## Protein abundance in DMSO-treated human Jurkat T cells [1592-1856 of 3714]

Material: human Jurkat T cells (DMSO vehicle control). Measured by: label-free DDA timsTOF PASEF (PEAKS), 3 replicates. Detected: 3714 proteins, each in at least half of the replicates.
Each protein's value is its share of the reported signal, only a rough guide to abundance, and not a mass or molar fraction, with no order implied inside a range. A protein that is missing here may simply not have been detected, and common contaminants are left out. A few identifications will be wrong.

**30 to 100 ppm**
Alpha- and gamma-adaptin-binding protein p34 (AAGAB) [Q6PD74]; L-aminoadipate-semialdehyde dehydrogenase-phosphopantetheinyl transferase (AASDHPPT) [Q9NRN7]; 3-ketoacyl-CoA thiolase, peroxisomal (ACAA1) [P09110]; Very long-chain specific acyl-CoA dehydrogenase, mitochondrial (ACADVL) [P49748]; Arf-GAP with coiled-coil, ANK repeat and PH domain-containing protein 1 (ACAP1) [Q15027]; Arf-GAP with coiled-coil, ANK repeat and PH domain-containing protein 2 (ACAP2) [Q15057]; Golgi resident protein GCP60 (ACBD3) [Q9H3P7]; Aminoacyl tRNA synthase complex-interacting multifunctional protein 2 (AIMP2) [Q13155]; Adenylate kinase isoenzyme 6 (AK6) [Q9Y3D8]; Succinate-semialdehyde dehydrogenase, mitochondrial (ALDH5A1) [P51649]; AP-2 complex subunit alpha-2 (AP2A2) [O94973].
AP-3 complex subunit beta-1 (AP3B1) [O00203]; AP-3 complex subunit sigma-1 (AP3S1) [Q92572]; ADP-ribosylation factor 5 (ARF5) [P84085]; Rho GTPase-activating protein 17 (ARHGAP17) [Q68EM7]; ADP-ribosylation factor-like protein 6-interacting protein 4 (ARL6IP4) [Q66PJ3]; ADP-ribosylation factor-like protein 8B (ARL8B) [Q9NVJ2]; cAMP-regulated phosphoprotein 19 (ARPP19) [P56211]; Isoaspartyl peptidase/L-asparaginase (ASRGL1) [Q7L266]; ATPase family AAA domain-containing protein 3B (ATAD3B) [Q5T9A4]; Plasma membrane calcium-transporting ATPase 4 (ATP2B4) [P23634]; BAG family molecular chaperone regulator 5 (BAG5) [Q9UL15].
Bromodomain-containing protein 4 (BRD4) [O60885]; Uncharacterized protein C11orf98 (C11orf98) [E9PRG8]; UPF0690 protein C1orf52 (C1orf52) [Q8N6N3]; Histone-arginine methyltransferase CARM1 (CARM1) [Q86X55]; Caspase-8 (CASP8) [Q14790]; Chromobox protein homolog 8 (CBX8) [Q9HC52]; Coiled-coil domain-containing protein 43 (CCDC43) [Q96MW1]; PAT complex subunit CCDC47 (CCDC47) [Q96A33]; Coiled-coil domain-containing protein 86 (CCDC86) [Q9H6F5]; Leukocyte surface antigen CD47 (CD47) [Q08722]; Pre-mRNA-processing factor 17 (CDC40) [O60508].
Cyclin-dependent kinase 11B (CDK11B) [P21127]; Cyclin-dependent kinase 7 (CDK7) [P50613]; Cyclin-dependent kinase 9 (CDK9) [P50750]; Centromere protein H (CENPH) [Q9H3R5]; Centrosomal protein 43 (CEP43) [O95684]; Ceramide transfer protein (CERT1) [Q9Y5P4]; CGG triplet repeat-binding protein 1 (CGGBP1) [Q9UFW8]; Chromodomain-helicase-DNA-binding protein 1-like (CHD1L) [Q86WJ1]; Serine/threonine-protein kinase Chk1 (CHEK1) [O14757]; Charged multivesicular body protein 4a (CHMP4A) [Q9BY43]; Charged multivesicular body protein 4b (CHMP4B) [Q9H444].
Protein Churchill (CHURC1) [Q8WUH1]; Probable cytosolic iron-sulfur protein assembly protein CIAO1 (CIAO1) [O76071]; CDGSH iron-sulfur domain-containing protein 1 (CISD1) [Q9NZ45]; Clustered mitochondria protein homolog (CLUH) [O75153]; CCR4-NOT transcription complex subunit 3 (CNOT3) [O75175]; CCR4-NOT transcription complex subunit 9 (CNOT9) [Q92600]; Protein canopy homolog 2 (CNPY2) [Q9Y2B0]; Procollagen galactosyltransferase 1 (COLGALT1) [Q8NBJ5]; Catechol O-methyltransferase (COMT) [P21964]; Cytochrome c oxidase subunit 6B1 (COX6B1) [P14854]; Casein kinase II subunit alpha (CSNK2A1) [P68400].
C-terminal-binding protein 1 (CTBP1) [Q13363]; RNA polymerase-associated protein CTR9 homolog (CTR9) [Q6PD62]; Cullin-4A (CUL4A) [Q13619]; Cullin-4B (CUL4B) [Q13620]; Cullin-5 (CUL5) [Q93034]; CXXC motif containing zinc binding protein (CZIB) [Q9NWV4]; Probable ATP-dependent RNA helicase DDX10 (DDX10) [Q13206]; Probable ATP-dependent RNA helicase DDX41 (DDX41) [Q9UJV9]; Probable ATP-dependent RNA helicase DDX52 (DDX52) [Q9Y2R4]; Diacylglycerol kinase alpha (DGKA) [P23743]; Dihydrofolate reductase (DHFR) [P00374].
Death-inducer obliterator 1 (DIDO1) [Q9BTC0]; DnaJ homolog subfamily C member 2 (DNAJC2) [Q99543]; Zinc finger protein ubi-d4 (DPF2) [Q92785]; Protein Dr1 (DR1) [Q01658]; Developmentally-regulated GTP-binding protein 2 (DRG2) [P55039]; Polycomb protein EED (EED) [O75530]; Elongation factor-like GTPase 1 (EFL1) [Q7Z2Z2]; Translation initiation factor eIF2B subunit epsilon (EIF2B5) [Q13144]; Elongator complex protein 1 (ELP1) [O95163]; Epidermal growth factor receptor substrate 15 (EPS15) [P42566]; Erbin (ERBIN) [Q96RT1].
DNA excision repair protein ERCC-6-like (ERCC6L) [Q2NKX8]; Protein C-ets-1 (ETS1) [P14921]; Exocyst complex component 7 (EXOC7) [Q9UPT5]; Histone-lysine N-methyltransferase EZH2 (EZH2) [Q15910]; Acyl-CoA 6-desaturase (FADS2) [O95864]; Constitutive coactivator of PPAR-gamma-like protein 1 (FAM120A) [Q9NZB2]; Protein FAM98A (FAM98A) [Q8NCA5]; Ferrochelatase, mitochondrial (FECH) [P22830]; FK506-binding protein 15 (FKBP15) [Q5T1M5]; Protein FRG1 (FRG1) [Q14331]; Transcriptional repressor p66-beta (GATAD2B) [Q8WXI9].
Gem-associated protein 4 (GEMIN4) [P57678]; Elongation factor G, mitochondrial (GFM1) [Q96RP9]; PDZ domain-containing protein GIPC1 (GIPC1) [O14908]; ARF GTPase-activating protein GIT1 (GIT1) [Q9Y2X7]; Golgi-associated plant pathogenesis-related protein 1 (GLIPR2) [Q9H4G4]; GDP-mannose 4,6 dehydratase (GMDS) [O60547]; GMP reductase 2 (GMPR2) [Q9P2T1]; Guanine nucleotide-binding protein G(i) subunit alpha-2 (GNAI2) [P04899]; Guanine nucleotide-binding protein G(q) subunit alpha (GNAQ) [P50148]; Nucleolar GTP-binding protein 2 (GNL2) [Q13823]; COP9 signalosome complex subunit 1 (GPS1) [Q13098].
Glyoxylate reductase/hydroxypyruvate reductase (GRHPR) [Q9UBQ7]; Glutathione S-transferase Mu 2 (GSTM2) [P28161]; Transcription initiation factor IIE subunit beta (GTF2E2) [P29084]; Glycogenin-1 (GYG1) [P46976]; HIRA-interacting protein 3 (HIRIP3) [Q9BW71]; Helicase-like transcription factor (HLTF) [Q14527]; High mobility group protein HMG-I/HMG-Y (HMGA1) [P17096]; Heme oxygenase 2 (HMOX2) [P30519]; Hippocalcin-like protein 1 (HPCAL1) [P37235]; Interferon-induced 35 kDa protein (IFI35) [P80217]; Intraflagellar transport protein 27 homolog (IFT27) [Q9BW83].
NF-kappa-B essential modulator (IKBKG) [Q9Y6K9]; Integrator complex subunit 3 (INTS3) [Q68E01]; Importin-4 (IPO4) [Q8TEX9]; Importin-8 (IPO8) [O15397]; Importin-9 (IPO9) [Q96P70]; Iron-responsive element-binding protein 2 (IREB2) [P48200]; Interferon regulatory factor 2-binding protein 1 (IRF2BP1) [Q8IU81]; Interferon regulatory factor 2-binding protein 2 (IRF2BP2) [Q7Z5L9]; Integrin beta-2 (ITGB2) [P05107]; Bifunctional arginine demethylase and lysyl-hydroxylase JMJD6 (JMJD6) [Q6NYC1]; Jupiter microtubule associated homolog 2 (JPT2) [Q9H910].
Lysine-specific demethylase 3B (KDM3B) [Q7LBC6]; Leucine carboxyl methyltransferase 1 (LCMT1) [Q9UIC8]; LIM domain-containing protein 2 (LIMD2) [Q9BT23]; LIM and senescent cell antigen-like-containing domain protein 1 (LIMS1) [P48059]; Leupaxin (LPXN) [O60711]; Protein LSM12 (LSM12) [Q3MHD2]; Lysophospholipase-like protein 1 (LYPLAL1) [Q5VWZ2]; Protein mago nashi homolog 2 (MAGOHB) [Q96A72]; Protein MAK16 homolog (MAK16) [Q9BXY0]; Mitogen-activated protein kinase 3 (MAPK3) [P27361]; Myc-associated zinc finger protein (MAZ) [P56270].
Mediator of RNA polymerase II transcription subunit 20 (MED20) [Q9H944]; rRNA N(6)-adenosine-methyltransferase METTL5 (METTL5) [Q9NRN9]; Methylmalonyl-CoA mutase, mitochondrial (MMUT) [P22033]; Mannose-6-phosphate isomerase (MPI) [P34949]; Double-strand break repair protein MRE11 (MRE11) [P49959]; Large ribosomal subunit protein bL12m (MRPL12) [P52815]; Large ribosomal subunit protein mL46 (MRPL46) [Q9H2W6]; Small ribosomal subunit protein uS10m (MRPS10) [P82664]; Small ribosomal subunit protein mS26 (MRPS26) [Q9BYN8]; Small ribosomal subunit protein bS1m (MRPS28) [Q9Y2Q9]; Small ribosomal subunit protein uS7m (MRPS7) [Q9Y2R9].
Metaxin-1 (MTX1) [Q13505]; Myeloid-derived growth factor (MYDGF) [Q969H8]; NEDD8-activating enzyme E1 regulatory subunit (NAE1) [Q13564]; Condensin complex subunit 1 (NCAPD2) [Q15021]; Nuclear cap-binding protein subunit 3 (NCBP3) [Q53F19]; SH2/SH3 adapter protein NCK1 (NCK1) [P16333]; NADH dehydrogenase [ubiquinone] 1 alpha subcomplex subunit 2 (NDUFA2) [O43678]; NADH dehydrogenase [ubiquinone] flavoprotein 1, mitochondrial (NDUFV1) [P49821]; NIF3-like protein 1 (NIF3L1) [Q9GZT8]; Protein NipSnap homolog 1 (NIPSNAP1) [Q9BPW8]; NF-kappa-B-repressing factor (NKRF) [O15226].
Nucleolar complex protein 3 homolog (NOC3L) [Q8WTT2]; Nucleolar protein 16 (NOP16) [Q9Y3C1]; Sterol-4-alpha-carboxylate 3-dehydrogenase, decarboxylating (NSDHL) [Q15738]; NudC domain-containing protein 2 (NUDCD2) [Q8WVJ2]; Nuclear pore complex protein Nup133 (NUP133) [Q8WUM0]; Nucleoporin NUP188 (NUP188) [Q5SRE5]; Nucleoporin p54 (NUP54) [Q7Z3B4]; Nuclear pore complex protein Nup88 (NUP88) [Q99567]; Nucleolar and spindle-associated protein 1 (NUSAP1) [Q9BXS6]; ADP-ribose glycohydrolase OARD1 (OARD1) [Q9Y530]; Ornithine aminotransferase, mitochondrial (OAT) [P04181].
2-oxoglutarate dehydrogenase complex component E1 (OGDH) [Q02218]; Opioid growth factor receptor (OGFR) [Q9NZT2]; Dynamin-like GTPase OPA1, mitochondrial (OPA1) [O60313]; Oxysterol-binding protein-related protein 8 (OSBPL8) [Q9BZF1]; Deubiquitinase OTUD6B (OTUD6B) [Q8N6M0]; Protein mono-ADP-ribosyltransferase PARP14 (PARP14) [Q460N5]; Pericentriolar material 1 protein (PCM1) [Q15154]; Prenylcysteine oxidase 1 (PCYOX1) [Q9UHG3]; Programmed cell death protein 10 (PDCD10) [Q9BUL8]; Protein RRP5 homolog (PDCD11) [Q14690]; PDZ and LIM domain protein 5 (PDLIM5) [Q96HC4].
Phosphatidylinositol 3-kinase regulatory subunit alpha (PIK3R1) [P27986]; 1-phosphatidylinositol 3-phosphate 5-kinase (PIKFYVE) [Q9Y2I7]; Phosphatidylinositol 5-phosphate 4-kinase type-2 alpha (PIP4K2A) [P48426]; Phosphatidylinositol transfer protein alpha isoform (PITPNA) [Q00169]; Phospholipase A-2-activating protein (PLAA) [Q9Y263]; Pleiotropic regulator 1 (PLRG1) [O43660]; Phosphomannomutase 2 (PMM2) [O15305]; Pogo transposable element with ZNF domain (POGZ) [Q7Z3K3]; DNA polymerase delta subunit 3 (POLD3) [Q15054]; DNA-directed RNA polymerase II subunit RPB11-a (POLR2J) [P52435]; DNA-directed RNA polymerases I, II, and III subunit RPABC4 (POLR2K) [P53803].
Periphilin-1 (PPHLN1) [Q8NEY8]; Peptidyl-prolyl cis-trans isomerase A-like 4A (PPIAL4A) [Q9Y536]; Peptidyl-prolyl cis-trans isomerase-like 3 (PPIL3) [Q9H2H8]; Serine/threonine-protein phosphatase 6 regulatory subunit 3 (PPP6R3) [Q5H9R7]; DNA primase small subunit (PRIM1) [P49642]; DNA primase large subunit (PRIM2) [P49643]; cAMP-dependent protein kinase catalytic subunit alpha (PRKACA) [P17612]; Protein kinase C beta type (PRKCB) [P05771]; Proteasome inhibitor PI31 subunit (PSMF1) [Q92530]; Tyrosine-protein phosphatase non-receptor type 6 (PTPN6) [P29350]; Putative peptidyl-tRNA hydrolase PTRHD1 (PTRHD1) [Q6GMV3].
Pseudouridylate synthase 1 homolog (PUS1) [Q9Y606]; Periodic tryptophan protein 2 homolog (PWP2) [Q15269]; Dihydropteridine reductase (QDPR) [P09417]; Ras-related protein Rab-1A (RAB1A) [P62820]; Ras-related protein Rap-1b (RAP1B) [P61224]; RNA-binding protein 34 (RBM34) [P42696]; RNA-binding protein 7 (RBM7) [Q9Y580]; Retinol dehydrogenase 11 (RDH11) [Q8TC12]; Rho-related GTP-binding protein RhoC (RHOC) [P08134]; 2-iminobutanoate/2-iminopropanoate deaminase (RIDA) [P52758]; Serine/threonine-protein kinase RIO1 (RIOK1) [Q9BRS2].
RNA ligase 1 (RLIG1) [Q8N999]; E3 ubiquitin-protein ligase BRE1B (RNF40) [O75150]; Ribosome production factor 2 homolog (RPF2) [Q9H7B2]; Ribosomal RNA processing protein 1 homolog A (RRP1) [P56182]; Ribosome biogenesis regulatory protein homolog (RRS1) [Q15050]; RNA 3'-terminal phosphate cyclase (RTCA) [O00442]; Protein SAAL1 (SAAL1) [Q96ER3]; SAP30-binding protein (SAP30BP) [Q9UHR5]; SEC23-interacting protein (SEC23IP) [Q9Y6Y8]; Septin-11 (SEPTIN11) [Q9NVA2]; SH3 domain-containing kinase-binding protein 1 (SH3KBP1) [Q96B97].
U4/U6.U5 small nuclear ribonucleoprotein 27 kDa protein (SNRNP27) [Q8WVK2]; Sorting nexin-9 (SNX9) [Q9Y5X1]; Sperm-associated antigen 5 (SPAG5) [Q96R06]; C-Jun-amino-terminal kinase-interacting protein 4 (SPAG9) [O60271]; Serine/arginine-rich splicing factor 10 (SRSF10) [O75494]; Single-stranded DNA-binding protein, mitochondrial (SSBP1) [Q04837]; Signal transducing adapter molecule 1 (STAM) [Q92783]; Signal transducer and activator of transcription 3 (STAT3) [P40763]; Serine/threonine-protein kinase 24 (STK24) [Q9Y6E0]; Syntaxin-binding protein 1 (STXBP1) [P61764]; Syntaxin-binding protein 2 (STXBP2) [Q15833].
Transcription elongation factor SPT4 (SUPT4H1) [P63272]; Switch-associated protein 70 (SWAP70) [Q9UH65]; Synapse-associated protein 1 (SYAP1) [Q96A49]; Symplekin (SYMPK) [Q92797]; Nesprin-2 (SYNE2) [Q8WXH0]; Transcription initiation factor TFIID subunit 10 (TAF10) [Q12962]; Deoxyribonuclease TATDN1 (TATDN1) [Q6P1N9]; Transducin beta-like protein 3 (TBL3) [Q12788]; Transcription factor 12 (TCF12) [Q99081]; Protein TFG (TFG) [Q92734]; Fructose-2,6-bisphosphatase TIGAR (TIGAR) [Q9NQ88].
Triokinase/FMN cyclase (TKFC) [Q3LXA3]; Transportin-3 (TNPO3) [Q9Y5L0]; Mitochondrial import receptor subunit TOM34 (TOMM34) [Q15785]; Mitochondrial import receptor subunit TOM7 homolog (TOMM7) [Q9P0U1]; EKC/KEOPS complex subunit TPRKB (TPRKB) [Q9Y3C4]; E3 ubiquitin-protein ligase TRIM33 (TRIM33) [Q9UPN9]; Telomerase RNA component interacting RNase (TRIR) [Q9BQ61]; Elongation factor Ts, mitochondrial (TSFM) [P43897]; Tubulin beta-3 chain (TUBB3) [Q13509]; Gamma-tubulin complex component 2 (TUBGCP2) [Q9BSJ2]; Ubiquitin-conjugating enzyme E2 D3 (UBE2D3) [P61077].
Ubiquitin-conjugating enzyme E2 R2 (UBE2R2) [Q712K3]; Regulator of nonsense transcripts 2 (UPF2) [Q9HAU5]; U3 small nucleolar RNA-associated protein 18 homolog (UTP18) [Q9Y5J1]; U3 small nucleolar RNA-associated protein 6 homolog (UTP6) [Q9NYH9]; Intermembrane lipid transfer protein VPS13C (VPS13C) [Q709C8]; Actin-binding protein WASF1 (WASF1) [Q92558]; WD repeat-containing protein 43 (WDR43) [Q15061]; WD repeat-containing protein 75 (WDR75) [Q8IWA0]; Pre-mRNA-splicing factor SYF1 (XAB2) [Q9HCS7]; DNA repair protein XRCC4 (XRCC4) [Q13426]; ATP-dependent zinc metalloprotease YME1L1 (YME1L1) [Q96TA2].
Cytoplasmic 60S subunit biogenesis factor ZNF622 (ZNF622) [Q969S3].